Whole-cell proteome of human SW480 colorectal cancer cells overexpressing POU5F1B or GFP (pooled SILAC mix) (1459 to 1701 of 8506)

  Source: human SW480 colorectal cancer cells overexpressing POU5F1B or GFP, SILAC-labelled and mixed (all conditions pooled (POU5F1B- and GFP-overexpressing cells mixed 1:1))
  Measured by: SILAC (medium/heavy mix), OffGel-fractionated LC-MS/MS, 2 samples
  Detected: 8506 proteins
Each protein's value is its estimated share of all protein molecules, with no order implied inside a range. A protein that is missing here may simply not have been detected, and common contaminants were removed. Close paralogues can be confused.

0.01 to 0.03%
ABCF1 (ATP-binding cassette sub-family F member 1); ABHD11 (sn-1-specific diacylglycerol lipase ABHD11); ACAA1 (3-ketoacyl-CoA thiolase, peroxisomal); ADISSP (Adipose-secreted signaling protein); ADK (Adenosine kinase); ADSL (Adenylosuccinate lyase); AFG3L2 (Mitochondrial inner membrane m-AAA protease component AFG3L2); AGK (Acylglycerol kinase, mitochondrial); ALDH3A2 (Aldehyde dehydrogenase family 3 member A2); AP3S1 (AP-3 complex subunit sigma-1); ARPC1A (Actin-related protein 2/3 complex subunit 1A); ATP1B1 (Sodium/potassium-transporting ATPase subunit beta-1); ATP5IF1 (ATPase inhibitor, mitochondrial); ATP6V1C1 (V-type proton ATPase subunit C 1); ATP6V1F (V-type proton ATPase subunit F); ATRIP (ATR-interacting protein); BAIAP2 (BAR/IMD domain-containing adapter protein 2); BAZ1B (Tyrosine-protein kinase BAZ1B); BCCIP (BRCA2 and CDKN1A-interacting protein); BLMH (Bleomycin hydrolase); C19orf53 (Leydig cell tumor 10 kDa protein homolog); CAT (Catalase); CAV1 (Caveolin-1); CD151 (CD151 antigen); CD81 (CD81 antigen); CDC123 (Translation initiation factor eIF2 assembly protein); CDK11B (Cyclin-dependent kinase 11B).
CERS2 (Ceramide synthase 2); CGGBP1 (CGG triplet repeat-binding protein 1); CHERP (Calcium homeostasis endoplasmic reticulum protein); CHMP2A (Charged multivesicular body protein 2a); CIAPIN1 (Anamorsin); CKAP5 (Cytoskeleton-associated protein 5); CLUH (Clustered mitochondria protein homolog); COA3 (Cytochrome c oxidase assembly factor 3 homolog, mitochondrial); COMMD2 (COMM domain-containing protein 2); COMT (Catechol O-methyltransferase); COPS5 (COP9 signalosome complex subunit 5); COPS7B (COP9 signalosome complex subunit 7b); CPSF3 (Cleavage and polyadenylation specificity factor subunit 3); CPSF7 (Cleavage and polyadenylation specificity factor subunit 7); CTBP2 (C-terminal-binding protein 2); CUL4B (Cullin-4B); CUSTOS (Protein CUSTOS); CYB5A (Cytochrome b5); CYRIB (CYFIP-related Rac1 interactor B); DCLK1 (Serine/threonine-protein kinase DCLK1); DCTN3 (Dynactin subunit 3); DCTN6 (Dynactin subunit 6); DDX24 (ATP-dependent RNA helicase DDX24); DDX27 (Probable ATP-dependent RNA helicase DDX27); DDX39A (ATP-dependent RNA helicase DDX39A); DDX42 (ATP-dependent RNA helicase DDX42); DHCR7 (7-dehydrocholesterol reductase).
DHX36 (ATP-dependent DNA/RNA helicase DHX36); DNAJB6 (DnaJ homolog subfamily B member 6); DNAJC5 (DnaJ homolog subfamily C member 5); DNAJC8 (DnaJ homolog subfamily C member 8); DNM2 (Dynamin-2); DNTTIP2 (Deoxynucleotidyltransferase terminal-interacting protein 2); DRG2 (Developmentally-regulated GTP-binding protein 2); DYNC1LI1 (Cytoplasmic dynein 1 light intermediate chain 1); DYNLT3 (Dynein light chain Tctex-type 3); EEF1A2 (Elongation factor 1-alpha 2); EEF1E1 (Eukaryotic translation elongation factor 1 epsilon-1); EIF2B1 (Translation initiation factor eIF2B subunit alpha); ENOPH1 (Enolase-phosphatase E1); EPB41L1 (Band 4.1-like protein 1); EPS8L2 (Epidermal growth factor receptor kinase substrate 8-like protein 2); ERLIN1 (Erlin-1); ERLIN2 (Erlin-2); ERO1A (ERO1-like protein alpha); ESYT2 (Extended synaptotagmin-2); EWSR1 (RNA-binding protein EWS); EXOC4 (Exocyst complex component 4); EXOSC8 (Exosome complex component RRP43); FAM136A (Protein FAM136A); FBXO2 (F-box only protein 2); FKBP5 (Peptidyl-prolyl cis-trans isomerase FKBP5); FKBP8 (Peptidyl-prolyl cis-trans isomerase FKBP8); FKBP9 (Peptidyl-prolyl cis-trans isomerase FKBP9).
FLOT1 (Flotillin-1); FTSJ3 (pre-rRNA 2'-O-ribose RNA methyltransferase FTSJ3); GAR1 (H/ACA ribonucleoprotein complex subunit 1); GCN1 (Stalled ribosome sensor GCN1); GLRX (Glutaredoxin-1); GTF2F1 (General transcription factor IIF subunit 1); GYG1 (Glycogenin-1); HEBP1 (Heme-binding protein 1); HEXIM1 (Protein HEXIM1); HMGCL (Hydroxymethylglutaryl-CoA lyase, mitochondrial); HP1BP3 (Heterochromatin protein 1-binding protein 3); HRAS (GTPase HRas); HSD17B4 (Peroxisomal multifunctional enzyme type 2); HSDL2 (Hydroxysteroid dehydrogenase-like protein 2); HSPBP1 (Hsp70-binding protein 1); HUWE1 (E3 ubiquitin-protein ligase HUWE1); IK (Protein Red); ITGA3 (Integrin alpha-3); KRR1 (KRR1 small subunit processome component homolog); LAMP1 (Lysosome-associated membrane glycoprotein 1); LCLAT1 (Lysocardiolipin acyltransferase 1); LETM1 (Mitochondrial proton/calcium exchanger protein); LGALS3BP (Galectin-3-binding protein); LPCAT2 (Lysophosphatidylcholine acyltransferase 2); LRRFIP1 (Leucine-rich repeat flightless-interacting protein 1); LSM2 (U6 snRNA-associated Sm-like protein LSm2); LSM4 (U6 snRNA-associated Sm-like protein LSm4).
LYAR (Cell growth-regulating nucleolar protein); LYRM4 (LYR motif-containing protein 4); MAP7D2 (MAP7 domain-containing protein 2); MAPK14 (Mitogen-activated protein kinase 14); MBOAT7 (Membrane-bound acylglycerophosphatidylinositol O-acyltransferase MBOAT7); MCCC2 (Methylcrotonoyl-CoA carboxylase beta chain, mitochondrial); ME1 (NADP-dependent malic enzyme); MRE11 (Double-strand break repair protein MRE11); MRPL44 (Large ribosomal subunit protein mL44); MRPL46 (Large ribosomal subunit protein mL46); MRPL58 (Large ribosomal subunit protein mL62); MRPS26 (Small ribosomal subunit protein mS26); MRPS28 (Small ribosomal subunit protein bS1m); MRPS31 (Small ribosomal subunit protein mS31); MT-ATP8 (ATP synthase F(0) complex subunit 8); MTDH (Protein LYRIC); MTREX (Exosome RNA helicase MTR4); NAE1 (NEDD8-activating enzyme E1 regulatory subunit); NCAPH (Condensin complex subunit 2); NDRG3 (Protein NDRG3); NDUFA13 (NADH dehydrogenase [ubiquinone] 1 alpha subcomplex subunit 13); NDUFA2 (NADH dehydrogenase [ubiquinone] 1 alpha subcomplex subunit 2); NDUFA6 (NADH dehydrogenase [ubiquinone] 1 alpha subcomplex subunit 6); NDUFAF2 (NADH dehydrogenase [ubiquinone] 1 alpha subcomplex assembly factor 2); NDUFS3 (NADH dehydrogenase [ubiquinone] iron-sulfur protein 3, mitochondrial); NDUFS4 (NADH dehydrogenase [ubiquinone] iron-sulfur protein 4, mitochondrial); NIPSNAP2 (Protein NipSnap homolog 2).
NMD3 (60S ribosomal export protein NMD3); NNT (NAD(P) transhydrogenase, mitochondrial); NT5E (5'-nucleotidase); NTMT1 (N-terminal Xaa-Pro-Lys N-methyltransferase 1); NUDCD1 (NudC domain-containing protein 1); NUDT1 (Oxidized purine nucleoside triphosphate hydrolase); NUP54 (Nucleoporin p54); OCIAD2 (OCIA domain-containing protein 2); OSBP (Oxysterol-binding protein 1); OXCT1 (Succinyl-CoA:3-ketoacid coenzyme A transferase 1, mitochondrial); OXSR1 (Serine/threonine-protein kinase OSR1); PCK2 (Phosphoenolpyruvate carboxykinase [GTP], mitochondrial); PCYT1A (Choline-phosphate cytidylyltransferase A); PDCL3 (Phosducin-like protein 3); PDLIM5 (PDZ and LIM domain protein 5); PES1 (Pescadillo homolog); PGM1 (Phosphoglucomutase-1); PHF6 (PHD finger protein 6); PKP3 (Plakophilin-3); PMPCA (Mitochondrial-processing peptidase subunit alpha); PMVK (Phosphomevalonate kinase); PNN (Pinin); POFUT1 (GDP-fucose protein O-fucosyltransferase 1); POLA2 (DNA polymerase alpha subunit B); POLR2J/POLR2J3/POLR2J2 (DNA-directed RNA polymerase II subunit RPB11-a); PPIG (Peptidyl-prolyl cis-trans isomerase G); PPIH (Peptidyl-prolyl cis-trans isomerase H).
PPP1R7 (Protein phosphatase 1 regulatory subunit 7); PPP4C (Serine/threonine-protein phosphatase 4 catalytic subunit); PREB (Guanine nucleotide-exchange factor SEC12); PRKACB (cAMP-dependent protein kinase catalytic subunit beta); PRPF3 (U4/U6 small nuclear ribonucleoprotein Prp3); PRPSAP1 (Phosphoribosyl pyrophosphate synthase-associated protein 1); PRRC1 (Protein PRRC1); PSMD9 (26S proteasome non-ATPase regulatory subunit 9); PTP4A2 (Protein tyrosine phosphatase type IVA 2); RAB43 (Ras-related protein Rab-43); RBM10 (RNA-binding protein 10); RBM26 (RNA-binding protein 26); RBM28 (RNA-binding protein 28); RHOB (Rho-related GTP-binding protein RhoB); RIDA (2-iminobutanoate/2-iminopropanoate deaminase); ROMO1 (Reactive oxygen species modulator 1); RRP1B (Ribosomal RNA processing protein 1 homolog B); RTN4 (Reticulon-4); SAFB (Scaffold attachment factor B1); SART1 (U4/U6.U5 tri-snRNP-associated protein 1); SDCBP (Syntenin-1); SEC61B (Protein transport protein Sec61 subunit beta); SEH1L (Nucleoporin SEH1); SEPHS1 (Selenide, water dikinase 1); SEPTIN10 (Septin-10); SF1 (Splicing factor 1); SF3A2 (Splicing factor 3A subunit 2).
SHMT1 (Serine hydroxymethyltransferase, cytosolic); SLC25A1 (Tricarboxylate transport protein, mitochondrial); SLC25A24 (Mitochondrial adenyl nucleotide antiporter SLC25A24); SLC25A6 (ADP/ATP translocase 3); SLC35A4 (SLC35A4 upstream open reading frame protein); SLC7A1 (High affinity cationic amino acid transporter 1); SLC7A5 (Large neutral amino acids transporter small subunit 1); SMAP (Small acidic protein); SMARCA1 (SWI/SNF-related matrix-associated actin-dependent regulator of chromatin subfamily A member 1); SNW1 (SNW domain-containing protein 1); SNX2 (Sorting nexin-2); SPCS2 (Signal peptidase complex subunit 2); STAMBP (STAM-binding protein); SUCLG2 (Succinate--CoA ligase [GDP-forming] subunit beta, mitochondrial); SUMF2 (Inactive C-alpha-formylglycine-generating enzyme 2); SUN2 (SUN domain-containing protein 2); SYK (Tyrosine-protein kinase SYK); TCEA1 (Transcription elongation factor A protein 1); TIGAR (Fructose-2,6-bisphosphatase TIGAR); TIMM44 (Mitochondrial import inner membrane translocase subunit TIM44); TIMM8B (Mitochondrial import inner membrane translocase subunit Tim8 B); TM9SF4 (Transmembrane 9 superfamily member 4); TMEM205 (Transmembrane protein 205); TMSB4X (Thymosin beta-4); TP53 (Cellular tumor antigen p53); TPM1 (Tropomyosin alpha-1 chain); TPR (Nucleoprotein TPR).
TRAPPC3 (Trafficking protein particle complex subunit 3); TRMT61A (tRNA (adenine(58)-N(1))-methyltransferase catalytic subunit TRMT61A); TSEN15 (tRNA-splicing endonuclease subunit Sen15); TST (Thiosulfate sulfurtransferase); TUBB4A (Tubulin beta-4A chain); TXNL1 (Thioredoxin-like protein 1); U2SURP (U2 snRNP-associated SURP motif-containing protein); UBA3 (NEDD8-activating enzyme E1 catalytic subunit); UBE2E2 (Ubiquitin-conjugating enzyme E2 E2); UBE2T (Ubiquitin-conjugating enzyme E2 T); UBE2Z (Ubiquitin-conjugating enzyme E2 Z); UCHL5 (Ubiquitin carboxyl-terminal hydrolase isozyme L5); UROD (Uroporphyrinogen decarboxylase); USO1 (General vesicular transport factor p115); USP7 (Ubiquitin carboxyl-terminal hydrolase 7); UTP11 (Probable U3 small nucleolar RNA-associated protein 11); UTP15 (U3 small nucleolar RNA-associated protein 15 homolog); UTP18 (U3 small nucleolar RNA-associated protein 18 homolog); VAMP7 (Vesicle-associated membrane protein 7); VIL1 (Villin-1); VMA21 (Vacuolar ATPase assembly integral membrane protein VMA21); VTA1 (Vacuolar protein sorting-associated protein VTA1 homolog); WDR5 (WD repeat-containing protein 5); XPO7 (Exportin-7); XPOT (Exportin-T); ZNF326 (DBIRD complex subunit ZNF326); ZNRD2 (Protein ZNRD2).